Mus musculus GPR63 Probable G-protein coupled receptor 63

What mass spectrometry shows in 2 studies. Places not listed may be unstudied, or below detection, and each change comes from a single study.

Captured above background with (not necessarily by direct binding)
PSD95-TurboID in stratum oriens vs control TurboID, in biotinylated proteins captured from hippocampal CA1 of mice: quantified only in Stratum oriens (n=4)
PSD95-TurboID in stratum radiatum vs control TurboID, in biotinylated proteins captured from hippocampal CA1 of mice: quantified only in Stratum radiatum (n=4)

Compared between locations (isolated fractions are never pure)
cerebellum vs frontal cortex, in Mus musculus: quantified only in Cerebellum (n=8)